aldA – Lactaldehyde dehydrogenase, Escherichia coli

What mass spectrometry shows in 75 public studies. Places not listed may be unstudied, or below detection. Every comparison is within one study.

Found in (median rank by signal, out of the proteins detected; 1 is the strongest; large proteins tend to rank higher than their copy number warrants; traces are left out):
  adhered cells | no. 39 of 1000 (1 study)
  biofilm | no. 69 of 2100 (2 studies, 7 to 130)
  cultured cells (Escherichia coli with Piromyces finnis) | no. 71 of 1600 (1 study)
  cultured cells | no. 160 of 1700 (63 studies, middle half 86 to 340)
  cultured cells (Escherichia coli with Escherichia phage hildybeyeler) | no. 210 of 2400 (1 study)
  cultured cells (Escherichia coli with Escherichia virus T7) | no. 230 of 2700 (1 study)

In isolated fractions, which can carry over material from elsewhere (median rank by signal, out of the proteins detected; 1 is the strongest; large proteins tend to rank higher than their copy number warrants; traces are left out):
  cultured cells, soluble high molecular weight fraction | no. 49 of 1800 (1 study)
  cultured cells, Tris-soluble fraction | no. 87 of 830 (1 study)
  cultured cells, inclusion bodies | no. 120 of 1100 (1 study)
  cultured cells, insoluble fraction | no. 170 of 1200 (2 studies, 45 to 300)
  cultured cells, 30S ribosomal particles | no. 160 of 1000 (1 study)
  culture medium (Escherichia phage lambda with Escherichia coli) | no. 200 of 1500 (1 study)
  cultured cells, 20S particles | no. 180 of 1100 (1 study)
  cultured cells, 40S particles | no. 260 of 1000 (1 study)
  cultured cells, membrane vesicles, gradient fraction 11 | no. 440 of 1900 (1 study)
  cultured cells, soluble fraction | no. 480 of 2100 (1 study)

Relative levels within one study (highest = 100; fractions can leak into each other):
  fractions of cultured cells: membrane vesicles, gradient fraction 11 100, membrane vesicles 81, membrane vesicles, gradient fraction 10 81, membrane vesicles, gradient fraction 8 74, down to membrane vesicles, gradient fraction 4 36
  fractions of cultured cells: Tris-soluble fraction 100, Tris/Triton X-100-soluble fraction 6, Tris/SDS-soluble fraction 1

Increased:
  Escherichia coli K-12 MG1655 cells; L31 deletion vs wild type: 1.6-fold (n=3)
  Escherichia coli MG1655 cells grown in LB; dnaKJ deletion vs wild type: 2.1-fold (n=2)
  Escherichia coli MG1655 cells grown in LB; dnaKJ and lon deletion vs wild type: 2.1-fold (n=2)
  Escherichia coli BW25113 cultures carrying the pMW118 vector; ssrA deletion vs wild type, both with pMW118 vector: 1.7-fold (n=3)
  uropathogenic Escherichia coli CFT073 cells grown in MOPS glucose minimal medium; aerobic vs anaerobic growth, wild type: 1.6-fold (n=3)
  Escherichia coli K-12 MG1655 cells grown in MOPS glucose minimal medium; aerobic vs anaerobic growth, wild type: 2.1-fold (n=3)
  Escherichia coli MG1655 cultures grown to mid-log phase; rpoB H526Y mutant vs wild type: 2.1-fold (n=3)
  Escherichia coli BW25113 cells grown anaerobically in LB with nitrate; mnmA deletion vs wild type: 2.3-fold (n=3)
  engineered formatotrophic Escherichia coli K4 strains carrying the mevalonate pathway plasmid; evolved K4Me1 vs K4e parental strain, during mevalonate production: 2-fold (n=4)
  engineered formatotrophic Escherichia coli K4 strains carrying the mevalonate pathway plasmid; evolved K4Me2 vs K4e parental strain, during mevalonate production: 2.1-fold (n=4)
  engineered formatotrophic Escherichia coli K4 strains; K4M* strain vs K4e parental strain: 1.8-fold (n=3)
  engineered formatotrophic Escherichia coli K4 strains; evolved K4Me1 vs K4e parental strain: 2.6-fold (n=3)
  engineered formatotrophic Escherichia coli K4 strains; evolved K4Me2 vs K4e parental strain: 2.8-fold (n=3)

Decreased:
  Escherichia coli cells; pta mutant vs wild type: 2.7-fold (n=3)
  Escherichia coli K-12 cells; editing-deficient IleRS vs wild-type IleRS, both with clpB deletion and valine added: 2.9-fold (n=4)
  Escherichia coli K-12 cells; editing-deficient IleRS vs wild-type IleRS, both with clpB deletion and norvaline added: 2.9-fold (n=4)
  Escherichia coli K-12 cells; valine added vs no addition, editing-deficient IleRS with clpB deletion: 3.1-fold (n=4)
  Escherichia coli K-12 cells; norvaline added vs no addition, editing-deficient IleRS with clpB deletion: 3.1-fold (n=4); this study has 2 more such comparisons
  Escherichia coli W3110 Δrha cells carrying a rhamnose-inducible expression vector, grown in LB; periplasmic hGH production (Hbp signal peptide) vs empty vector: 1.6-fold (n=3)
  Escherichia coli K-12 cells growing in LB; 90 min outgrowth vs stationary phase (0 min): 3.8-fold (n=2)
  extraintestinal pathogenic Escherichia coli strain UTI89 grown in LB to mid-log phase; miaA deletion vs wild type: 2.3-fold (n=3)
  Escherichia coli K-12 DH5α cells grown in M9LB medium; exponential phase vs lag phase: 1.3-fold (n=3)
  Escherichia coli K-12 DH5α cells grown in M9LB medium; early stationary phase vs exponential phase: 1.6-fold (n=3)
  OOPS interphase (protein-RNA adducts) from UV-cross-linked Escherichia coli K-12 DH5α cells grown in M9LB medium; exponential phase vs lag phase: 1.6-fold (n=3)
  Escherichia coli K-12 MG1655 cells grown in Gutnick minimal medium and nitrogen-starved for 24 h; sdsR deletion vs wild type: 2-fold (n=3)
  Escherichia coli ATCC 25922 grown to early stationary phase in Mueller-Hinton broth; nitroxoline-resistant mutant M1 vs wild type: 1.9-fold (n=4)
  Escherichia coli ATCC 25922 grown to early stationary phase in Mueller-Hinton broth; nitroxoline-resistant mutant M7 vs wild type: 2.6-fold (n=4)
  Escherichia coli ATCC 25922 grown to early stationary phase in Mueller-Hinton broth; nitroxoline-resistant mutant M10 vs wild type: 5.1-fold (n=4)
  Escherichia coli K-12 MG1655 cultures; lon E240K suppressor vs rnpA49 parent, both at 30 C: 2-fold (n=2)
  Escherichia coli K-12 MG1655 cultures; lon E240K suppressor vs rnpA49 parent, both at 40 C: 2.3-fold (n=2)
  Escherichia coli BW25113 cells grown anaerobically in LB with nitrate; tusA deletion vs wild type: 1.6-fold (n=3)
  Escherichia coli ATCC 25922 cells grown in LB to early stationary phase; corramycin (0.125x MIC) vs DMSO: 2.5-fold (n=4)
  Escherichia coli BW25113 cells grown in M9 minimal medium; argR deletion vs wild type, both in glucose: 1.6-fold (n=3)
  Escherichia coli BW25113 cells grown in M9 minimal medium; glucose plus casamino acids vs glucose only, wild type: 3.3-fold (n=3)
  Escherichia coli BW25113 cells grown in M9 minimal medium; glucose plus casamino acids vs glucose only, argR deletion: 2-fold (n=3)
  Escherichia coli cells grown in M9 minimal medium; strain LY177 vs strain BW25113, both in glucose: 1.8-fold (n=3)
  Escherichia coli cells grown in M9 minimal medium; glucose plus casamino acids vs glucose only, strain LY177: 1.8-fold (n=3)
  engineered fermentation-deficient Escherichia coli CM15 strain expressing the rBOX fatty-alcohol pathway, grown on glucose in M9 medium; evolved clones after 18 rounds of adaptive evolution vs starting unevolved strain: 7-fold (n=3)

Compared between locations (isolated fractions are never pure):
  Escherichia coli K-12 MG1655 cells grown in LB to early stationary phase; Tris/Triton X-100-soluble fraction vs Tris-soluble fraction: 10-fold lower (n=3)
  Escherichia coli K-12 MG1655 cells grown in LB to early stationary phase; Tris/SDS-soluble fraction vs Tris-soluble fraction: 94-fold lower (n=3)